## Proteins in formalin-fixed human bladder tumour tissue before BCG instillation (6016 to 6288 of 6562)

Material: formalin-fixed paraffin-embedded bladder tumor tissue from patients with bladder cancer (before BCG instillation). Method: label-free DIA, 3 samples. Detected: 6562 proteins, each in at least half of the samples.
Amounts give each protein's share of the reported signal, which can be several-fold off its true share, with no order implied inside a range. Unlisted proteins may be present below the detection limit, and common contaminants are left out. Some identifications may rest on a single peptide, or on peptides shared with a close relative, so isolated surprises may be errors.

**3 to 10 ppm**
{"gene name": "ABCC3", "protein name": "ATP-binding cassette sub-family C member 3"}
{"gene name": "ACBD6", "protein name": "Acyl-CoA-binding domain-containing protein 6"}
{"gene name": "ACOT4", "protein name": "Peroxisomal succinyl-coenzyme A thioesterase"}
{"gene name": "ACTR5", "protein name": "Actin-related protein 5"}
{"gene name": "ACTR6", "protein name": "Actin-related protein 6"}
{"gene name": "AFTPH", "protein name": "Aftiphilin"}
{"gene name": "AGAP3", "protein name": "Arf-GAP with GTPase, ANK repeat and PH domain-containing protein 3"}
{"gene name": "AGO3", "protein name": "Protein argonaute-3"}
{"gene name": "ALG10/ALG10B", "protein name": "Dol-P-Glc:Glc(2)Man(9)GlcNAc(2)-PP-Dol alpha-1,2-glucosyltransferase"}
{"gene name": "AMT", "protein name": "Aminomethyltransferase, mitochondrial"}
{"gene name": "ANGPTL2", "protein name": "Angiopoietin-related protein 2"}
{"gene name": "ANKLE2", "protein name": "Ankyrin repeat and LEM domain-containing protein 2"}
{"gene name": "ANKMY2", "protein name": "Ankyrin repeat and MYND domain-containing protein 2"}
{"gene name": "ANTXR1", "protein name": "Anthrax toxin receptor 1"}
{"gene name": "APH1A", "protein name": "Gamma-secretase subunit APH-1A"}
{"gene name": "APOBEC3A", "protein name": "DNA dC->dU-editing enzyme APOBEC-3A"}
{"gene name": "ARHGEF35/ARHGEF5", "protein name": "Rho guanine nucleotide exchange factor 35"}
{"gene name": "ARHGEF6", "protein name": "Rho guanine nucleotide exchange factor 6"}
{"gene name": "ARL5B/ARL5A", "protein name": "ADP-ribosylation factor-like protein 5B"}
{"gene name": "ARNT", "protein name": "Aryl hydrocarbon receptor nuclear translocator"}
{"gene name": "ASCC1", "protein name": "Activating signal cointegrator 1 complex subunit 1"}
{"gene name": "ASRGL1", "protein name": "Isoaspartyl peptidase/L-asparaginase"}
{"gene name": "ATOX1", "protein name": "Copper transport protein ATOX1"}
{"gene name": "ATRN", "protein name": "Attractin"}
{"gene name": "BCAP29", "protein name": "B-cell receptor-associated protein 29"}
{"gene name": "BCL2L15", "protein name": "Bcl-2-like protein 15"}
{"gene name": "BIN1", "protein name": "Myc box-dependent-interacting protein 1"}
{"gene name": "BMI1", "protein name": "Polycomb complex protein BMI-1"}
{"gene name": "BNC2", "protein name": "Zinc finger protein basonuclin-2"}
{"gene name": "C11orf96", "protein name": "Uncharacterized protein C11orf96"}
{"gene name": "C1D", "protein name": "Nuclear nucleic acid-binding protein C1D"}
{"gene name": "C1orf174", "protein name": "UPF0688 protein C1orf174"}
{"gene name": "C6orf47", "protein name": "Uncharacterized protein C6orf47"}
{"gene name": "CACTIN", "protein name": "Splicing factor Cactin"}
{"gene name": "CADM3", "protein name": "Cell adhesion molecule 3"}
{"gene name": "CALCOCO1", "protein name": "Calcium-binding and coiled-coil domain-containing protein 1"}
{"gene name": "CAMK1", "protein name": "Calcium/calmodulin-dependent protein kinase type 1"}
{"gene name": "CAMSAP3", "protein name": "Calmodulin-regulated spectrin-associated protein 3"}
{"gene name": "CASZ1", "protein name": "Zinc finger protein castor homolog 1"}
{"gene name": "CCDC186", "protein name": "Coiled-coil domain-containing protein 186"}
{"gene name": "CCDC25", "protein name": "Coiled-coil domain-containing protein 25"}
{"gene name": "CCDC9B", "protein name": "Coiled-coil domain-containing protein 9B"}
{"gene name": "CCNC", "protein name": "Cyclin-C"}
{"gene name": "CCNT1", "protein name": "Cyclin-T1"}
{"gene name": "CD3E", "protein name": "T-cell surface glycoprotein CD3 epsilon chain"}
{"gene name": "CD4", "protein name": "T-cell surface glycoprotein CD4"}
{"gene name": "CDC42BPB", "protein name": "Serine/threonine-protein kinase MRCK beta"}
{"gene name": "CDK6", "protein name": "Cyclin-dependent kinase 6"}
{"gene name": "CDON", "protein name": "Cell adhesion molecule-related/down-regulated by oncogenes"}
{"gene name": "CENPV", "protein name": "Centromere protein V"}
{"gene name": "CEP63", "protein name": "Centrosomal protein of 63 kDa"}
{"gene name": "CERS6", "protein name": "Ceramide synthase 6"}
{"gene name": "CFAP298", "protein name": "Cilia- and flagella-associated protein 298"}
{"gene name": "CFAP410", "protein name": "Cilia- and flagella-associated protein 410"}
{"gene name": "CFP", "protein name": "Properdin"}
{"gene name": "CLEC11A", "protein name": "C-type lectin domain family 11 member A"}
{"gene name": "CNNM3", "protein name": "Metal transporter CNNM3"}
{"gene name": "COA5", "protein name": "Cytochrome c oxidase assembly factor 5"}
{"gene name": "COPZ2", "protein name": "Coatomer subunit zeta-2"}
{"gene name": "COX16", "protein name": "Cytochrome c oxidase assembly protein COX16 homolog, mitochondrial"}
{"gene name": "CST1", "protein name": "Cystatin-SN"}
{"gene name": "CTCF", "protein name": "Transcriptional repressor CTCF"}
{"gene name": "CYP27A1", "protein name": "Sterol 26-hydroxylase, mitochondrial"}
{"gene name": "CYP2J2", "protein name": "Cytochrome P450 2J2"}
{"gene name": "DDX24", "protein name": "ATP-dependent RNA helicase DDX24"}
{"gene name": "DDX52", "protein name": "Probable ATP-dependent RNA helicase DDX52"}
{"gene name": "DDX55", "protein name": "ATP-dependent RNA helicase DDX55"}
{"gene name": "DDX59", "protein name": "Probable ATP-dependent RNA helicase DDX59"}
{"gene name": "DEFB103A", "protein name": "Beta-defensin 103"}
{"gene name": "DEGS1", "protein name": "Sphingolipid delta(4)-desaturase DES1"}
{"gene name": "DHX32", "protein name": "Putative pre-mRNA-splicing factor ATP-dependent RNA helicase DHX32"}
{"gene name": "DNAJB14", "protein name": "DnaJ homolog subfamily B member 14"}
{"gene name": "DNMT3A", "protein name": "DNA (cytosine-5)-methyltransferase 3A"}
{"gene name": "DNTTIP1", "protein name": "Deoxynucleotidyltransferase terminal-interacting protein 1"}
{"gene name": "DPAGT1", "protein name": "UDP-N-acetylglucosamine--dolichyl-phosphate N-acetylglucosaminephosphotransferase"}
{"gene name": "ELOA", "protein name": "Elongin-A"}
{"gene name": "ENTPD3", "protein name": "Ectonucleoside triphosphate diphosphohydrolase 3"}
{"gene name": "ENTPD5", "protein name": "Nucleoside diphosphate phosphatase ENTPD5"}
{"gene name": "ERC1", "protein name": "ELKS/Rab6-interacting/CAST family member 1"}
{"gene name": "ERICH5", "protein name": "Glutamate-rich protein 5"}
{"gene name": "ERO1B", "protein name": "ERO1-like protein beta"}
{"gene name": "FAM107B", "protein name": "Protein FAM107B"}
{"gene name": "FAM3A", "protein name": "Protein FAM3A"}
{"gene name": "FANCD2", "protein name": "Fanconi anemia group D2 protein"}
{"gene name": "FAR1", "protein name": "Fatty acyl-CoA reductase 1"}
{"gene name": "FASTKD5", "protein name": "FAST kinase domain-containing protein 5, mitochondrial"}
{"gene name": "FBN2", "protein name": "Fibrillin-2"}
{"gene name": "FMNL2", "protein name": "Formin-like protein 2"}
{"gene name": "FOXA1/FOXA3", "protein name": "Hepatocyte nuclear factor 3-alpha"}
{"gene name": "FPGS", "protein name": "Folylpolyglutamate synthase, mitochondrial"}
{"gene name": "FRRS1", "protein name": "Ferric-chelate reductase 1"}
{"gene name": "FXYD4", "protein name": "FXYD domain-containing ion transport regulator 4"}
{"gene name": "FYB1", "protein name": "FYN-binding protein 1"}
{"gene name": "GABARAP", "protein name": "Gamma-aminobutyric acid receptor-associated protein"}
{"gene name": "GBP5", "protein name": "Guanylate-binding protein 5"}
{"gene name": "GIMAP7", "protein name": "GTPase IMAP family member 7"}
{"gene name": "GIPC2", "protein name": "PDZ domain-containing protein GIPC2"}
{"gene name": "GORAB", "protein name": "RAB6-interacting golgin"}
{"gene name": "GSDMC", "protein name": "Gasdermin-C"}
{"gene name": "GTF2H2/GTF2H2C", "protein name": "General transcription factor IIH subunit 2"}
{"gene name": "GUCY1B1", "protein name": "Guanylate cyclase soluble subunit beta-1"}
{"gene name": "GXYLT1", "protein name": "Glucoside xylosyltransferase 1"}
{"gene name": "H2BC5", "protein name": "Histone H2B type 1-D"}
{"gene name": "HAUS8", "protein name": "HAUS augmin-like complex subunit 8"}
{"gene name": "HOOK1", "protein name": "Protein Hook homolog 1"}
{"gene name": "HOOK2", "protein name": "Protein Hook homolog 2"}
{"gene name": "HSPA12B", "protein name": "Heat shock 70 kDa protein 12B"}
{"gene name": "ICA1", "protein name": "Islet cell autoantigen 1"}
{"gene name": "IDO1", "protein name": "Indoleamine 2,3-dioxygenase 1"}
{"gene name": "IFT46", "protein name": "Intraflagellar transport protein 46 homolog"}
{"gene name": "IGF1R", "protein name": "Insulin-like growth factor 1 receptor"}
{"gene name": "IGF2BP1", "protein name": "Insulin-like growth factor 2 mRNA-binding protein 1"}
{"gene name": "IGF2BP3", "protein name": "Insulin-like growth factor 2 mRNA-binding protein 3"}
{"gene name": "IKZF3", "protein name": "Zinc finger protein Aiolos"}
{"gene name": "IQGAP3", "protein name": "Ras GTPase-activating-like protein IQGAP3"}
{"gene name": "ITGB3", "protein name": "Integrin beta-3"}
{"gene name": "IVL", "protein name": "Involucrin"}
{"gene name": "KCMF1", "protein name": "E3 ubiquitin-protein ligase KCMF1"}
{"gene name": "KCTD10", "protein name": "BTB/POZ domain-containing adapter for CUL3-mediated RhoA degradation protein 3"}
{"gene name": "KIF3A", "protein name": "Kinesin-like protein KIF3A"}
{"gene name": "KLK12", "protein name": "Kallikrein-12"}
{"gene name": "KLK8", "protein name": "Kallikrein-8"}
{"gene name": "LDLRAP1", "protein name": "Low density lipoprotein receptor adapter protein 1"}
{"gene name": "LGALS7", "protein name": "Galectin-7"}
{"gene name": "LGALSL", "protein name": "Galectin-related protein"}
{"gene name": "LRP10", "protein name": "Low-density lipoprotein receptor-related protein 10"}
{"gene name": "LRRC8A", "protein name": "Volume-regulated anion channel subunit LRRC8A"}
{"gene name": "LRSAM1", "protein name": "E3 ubiquitin-protein ligase LRSAM1"}
{"gene name": "LTBP1", "protein name": "Latent-transforming growth factor beta-binding protein 1"}
{"gene name": "MAP1LC3A", "protein name": "Microtubule-associated protein 1 light chain 3 alpha"}
{"gene name": "MCM8", "protein name": "DNA helicase MCM8"}
{"gene name": "MED27", "protein name": "Mediator of RNA polymerase II transcription subunit 27"}
{"gene name": "MGME1", "protein name": "Mitochondrial genome maintenance exonuclease 1"}
{"gene name": "MIA2", "protein name": "Melanoma inhibitory activity protein 2"}
{"gene name": "MLH1", "protein name": "DNA mismatch repair protein Mlh1"}
{"gene name": "MLLT1", "protein name": "Protein ENL"}
{"gene name": "MMRN2", "protein name": "Multimerin-2"}
{"gene name": "MPP7", "protein name": "MAGUK p55 subfamily member 7"}
{"gene name": "MRPL32", "protein name": "Large ribosomal subunit protein bL32m"}
{"gene name": "MSMO1", "protein name": "Methylsterol monooxygenase 1"}
{"gene name": "MTHFR", "protein name": "Methylenetetrahydrofolate reductase (NADPH)"}
{"gene name": "MTIF2", "protein name": "Translation initiation factor IF-2, mitochondrial"}
{"gene name": "MTMR12", "protein name": "Myotubularin-related protein 12"}
{"gene name": "MTX3", "protein name": "Metaxin-3"}
{"gene name": "N4BP1", "protein name": "NEDD4-binding protein 1"}
{"gene name": "NAALADL2", "protein name": "Inactive N-acetylated-alpha-linked acidic dipeptidase-like protein 2"}
{"gene name": "NCAM1", "protein name": "Neural cell adhesion molecule 1"}
{"gene name": "NCBP2AS2", "protein name": "Protein NCBP2AS2"}
{"gene name": "NDUFV3", "protein name": "NADH dehydrogenase [ubiquinone] flavoprotein 3, mitochondrial"}
{"gene name": "NHERF2", "protein name": "Na(+)/H(+) exchange regulatory cofactor NHE-RF2"}
{"gene name": "NKIRAS2", "protein name": "NF-kappa-B inhibitor-interacting Ras-like protein 2"}
{"gene name": "NPRL3", "protein name": "GATOR1 complex protein NPRL3"}
{"gene name": "OBSL1", "protein name": "Obscurin-like protein 1"}
{"gene name": "PCP4L1", "protein name": "Purkinje cell protein 4-like protein 1"}
{"gene name": "PDPK1", "protein name": "3-phosphoinositide-dependent protein kinase 1"}
{"gene name": "PEX13", "protein name": "Peroxisomal membrane protein PEX13"}
{"gene name": "PEX19", "protein name": "Peroxisomal biogenesis factor 19"}
{"gene name": "PIK3CA", "protein name": "Phosphatidylinositol 4,5-bisphosphate 3-kinase catalytic subunit alpha isoform"}
{"gene name": "PIK3R2", "protein name": "Phosphatidylinositol 3-kinase regulatory subunit beta"}
{"gene name": "PLD2", "protein name": "Phospholipase D2"}
{"gene name": "PLIN1", "protein name": "Perilipin-1"}
{"gene name": "PM20D1", "protein name": "N-fatty-acyl-amino acid synthase/hydrolase PM20D1"}
{"gene name": "PM20D2", "protein name": "Xaa-Arg dipeptidase"}
{"gene name": "POLR2M", "protein name": "DNA-directed RNA polymerase II subunit GRINL1A, isoforms 4/5"}
{"gene name": "POLR3A", "protein name": "DNA-directed RNA polymerase III subunit RPC1"}
{"gene name": "POLR3B", "protein name": "DNA-directed RNA polymerase III subunit RPC2"}
{"gene name": "POM121C/POM121", "protein name": "Nuclear envelope pore membrane protein POM 121C"}
{"gene name": "POMK", "protein name": "Protein O-mannose kinase"}
{"gene name": "PPIL4", "protein name": "Peptidyl-prolyl cis-trans isomerase-like 4"}
{"gene name": "PPP1R37", "protein name": "Protein phosphatase 1 regulatory subunit 37"}
{"gene name": "PRMT3", "protein name": "Protein arginine N-methyltransferase 3"}
{"gene name": "PSMG4", "protein name": "Proteasome assembly chaperone 4"}
{"gene name": "PTK6", "protein name": "Protein-tyrosine kinase 6"}
{"gene name": "PTPN9", "protein name": "Tyrosine-protein phosphatase non-receptor type 9"}
{"gene name": "RAB37", "protein name": "Ras-related protein Rab-37"}
{"gene name": "RACGAP1", "protein name": "Rac GTPase-activating protein 1"}
{"gene name": "RAP2C", "protein name": "Ras-related protein Rap-2c"}
{"gene name": "RASSF5", "protein name": "Ras association domain-containing protein 5"}
{"gene name": "RBM19", "protein name": "Probable RNA-binding protein 19"}
{"gene name": "RBM6", "protein name": "RNA-binding protein 6"}
{"gene name": "RCSD1", "protein name": "CapZ-interacting protein"}
{"gene name": "RFX1", "protein name": "MHC class II regulatory factor RFX1"}
{"gene name": "RHBDF2", "protein name": "Inactive rhomboid protein 2"}
{"gene name": "RIPK2", "protein name": "Receptor-interacting serine/threonine-protein kinase 2"}
{"gene name": "RNF128", "protein name": "E3 ubiquitin-protein ligase RNF128"}
{"gene name": "RNF214", "protein name": "RING finger protein 214"}
{"gene name": "RPL22L1", "protein name": "Ribosomal protein eL22-like"}
{"gene name": "RUNX1", "protein name": "Runt-related transcription factor 1"}
{"gene name": "SASH3", "protein name": "SAM and SH3 domain-containing protein 3"}
{"gene name": "SDE2", "protein name": "Splicing regulator SDE2"}
{"gene name": "SDF2", "protein name": "Stromal cell-derived factor 2"}
{"gene name": "SEMG2", "protein name": "Semenogelin-2"}
{"gene name": "SEPTIN5", "protein name": "Septin-5"}
{"gene name": "SERPINA7", "protein name": "Thyroxine-binding globulin"}
{"gene name": "SERPINB2", "protein name": "Plasminogen activator inhibitor 2"}
{"gene name": "SETD1A", "protein name": "Histone-lysine N-methyltransferase SETD1A"}
{"gene name": "SETD7", "protein name": "Histone-lysine N-methyltransferase SETD7"}
{"gene name": "SETDB1", "protein name": "Histone-lysine N-methyltransferase SETDB1"}
{"gene name": "SGF29", "protein name": "SAGA-associated factor 29"}
{"gene name": "SH2D3A", "protein name": "SH2 domain-containing protein 3A"}
{"gene name": "SHARPIN", "protein name": "Sharpin"}
{"gene name": "SIRT1", "protein name": "NAD-dependent protein deacetylase sirtuin-1"}
{"gene name": "SLC16A1", "protein name": "Monocarboxylate transporter 1"}
{"gene name": "SLC30A1", "protein name": "Proton-coupled zinc antiporter SLC30A1"}
{"gene name": "SLC37A1", "protein name": "Glucose-6-phosphate exchanger SLC37A1"}
{"gene name": "SLC46A1", "protein name": "Proton-coupled folate transporter"}
{"gene name": "SLC5A6", "protein name": "Sodium-dependent multivitamin transporter"}
{"gene name": "SLC7A6", "protein name": "Y+L amino acid transporter 2"}
{"gene name": "SLU7", "protein name": "Pre-mRNA-splicing factor SLU7"}
{"gene name": "SMC4", "protein name": "Structural maintenance of chromosomes protein 4"}
{"gene name": "SMYD5", "protein name": "Protein-lysine N-trimethyltransferase SMYD5"}
{"gene name": "SNX31", "protein name": "Sorting nexin-31"}
{"gene name": "SOS1", "protein name": "Son of sevenless homolog 1"}
{"gene name": "SOWAHC", "protein name": "Ankyrin repeat domain-containing protein SOWAHC"}
{"gene name": "SP1", "protein name": "Transcription factor Sp1"}
{"gene name": "SP110", "protein name": "Sp110 nuclear body protein"}
{"gene name": "SPARCL1", "protein name": "SPARC-like protein 1"}
{"gene name": "SPC25", "protein name": "Kinetochore protein Spc25"}
{"gene name": "SPEN", "protein name": "Msx2-interacting protein"}
{"gene name": "SPIN1", "protein name": "Spindlin-1"}
{"gene name": "SQLE", "protein name": "Squalene monooxygenase"}
{"gene name": "STRADA", "protein name": "STE20-related kinase adapter protein alpha"}
{"gene name": "SYNRG", "protein name": "Synergin gamma"}
{"gene name": "SZRD1", "protein name": "SUZ RNA-binding domain-containing"}
{"gene name": "TAF10", "protein name": "Transcription initiation factor TFIID subunit 10"}
{"gene name": "TAF6", "protein name": "Transcription initiation factor TFIID subunit 6"}
{"gene name": "TARBP2", "protein name": "RISC-loading complex subunit TARBP2"}
{"gene name": "TEAD1", "protein name": "Transcriptional enhancer factor TEF-1"}
{"gene name": "TFAP2D", "protein name": "Transcription factor AP-2-delta"}
{"gene name": "TFIP11", "protein name": "Tuftelin-interacting protein 11"}
{"gene name": "TGOLN2", "protein name": "Trans-Golgi network integral membrane protein 2"}
{"gene name": "TMEM161A", "protein name": "Transmembrane protein 161A"}
{"gene name": "TMEM40", "protein name": "Transmembrane protein 40"}
{"gene name": "TRAPPC11", "protein name": "Trafficking protein particle complex subunit 11"}
{"gene name": "TRAPPC8", "protein name": "Trafficking protein particle complex subunit 8"}
{"gene name": "TRMT61B", "protein name": "tRNA (adenine(58)-N(1))-methyltransferase, mitochondrial"}
{"gene name": "TRUB1", "protein name": "Pseudouridylate synthase TRUB1"}
{"gene name": "TRUB2", "protein name": "Pseudouridylate synthase TRUB2, mitochondrial"}
{"gene name": "TSC1", "protein name": "Hamartin"}
{"gene name": "TSC2", "protein name": "Tuberin"}
{"gene name": "TSC22D2", "protein name": "TSC22 domain family protein 2"}
{"gene name": "TTC27", "protein name": "Tetratricopeptide repeat protein 27"}
{"gene name": "TXLNG", "protein name": "Gamma-taxilin"}
{"gene name": "UBE2J2", "protein name": "Ubiquitin-conjugating enzyme E2 J2"}
{"gene name": "UBE2T", "protein name": "Ubiquitin-conjugating enzyme E2 T"}
{"gene name": "UBE3B", "protein name": "Ubiquitin-protein ligase E3B"}
{"gene name": "UBIAD1", "protein name": "UbiA prenyltransferase domain-containing protein 1"}
{"gene name": "ULK3", "protein name": "Serine/threonine-protein kinase ULK3"}
{"gene name": "VAMP4", "protein name": "Vesicle-associated membrane protein 4"}
{"gene name": "VARS2", "protein name": "Valine--tRNA ligase, mitochondrial"}
{"gene name": "VCAM1", "protein name": "Vascular cell adhesion protein 1"}
{"gene name": "VSIR", "protein name": "V-type immunoglobulin domain-containing suppressor of T-cell activation"}
{"gene name": "WDR6", "protein name": "tRNA (34-2'-O)-methyltransferase regulator WDR6"}
{"gene name": "WDR7", "protein name": "WD repeat-containing protein 7"}
{"gene name": "WWOX", "protein name": "WW domain-containing oxidoreductase"}
{"gene name": "WWP2", "protein name": "NEDD4-like E3 ubiquitin-protein ligase WWP2"}
{"gene name": "ZNF148", "protein name": "Zinc finger protein 148"}
{"gene name": "ZNF740", "protein name": "Zinc finger protein 740"}
{"gene name": "ZNF787", "protein name": "Zinc finger protein 787"}

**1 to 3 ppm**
{"symbol": "ABCC4", "description": "ATP-binding cassette sub-family C member 4"}
{"symbol": "ADPRH", "description": "ADP-ribosylhydrolase ARH1"}
{"symbol": "ARFRP1", "description": "ADP-ribosylation factor-related protein 1"}
{"symbol": "ARLN", "description": "Sarcoplasmic/endoplasmic reticulum calcium ATPase regulator ARLN"}
{"symbol": "C1orf50", "description": "Uncharacterized protein C1orf50"}
{"symbol": "DCAF10", "description": "DDB1- and CUL4-associated factor 10"}
{"symbol": "GBP4", "description": "Guanylate-binding protein 4"}
{"symbol": "MAGIX", "description": "PDZ domain-containing protein MAGIX"}
{"symbol": "MAP4K5", "description": "Mitogen-activated protein kinase kinase kinase kinase 5"}
{"symbol": "MRPS18C", "description": "Small ribosomal subunit protein bS18m"}
{"symbol": "NUDT14", "description": "Uridine diphosphate glucose pyrophosphatase NUDT14"}
{"symbol": "RPP25L", "description": "Ribonuclease P protein subunit p25-like protein"}
{"symbol": "TMCC1", "description": "Transmembrane and coiled-coil domains protein 1"}
{"symbol": "UPF3B", "description": "Regulator of nonsense transcripts 3B"}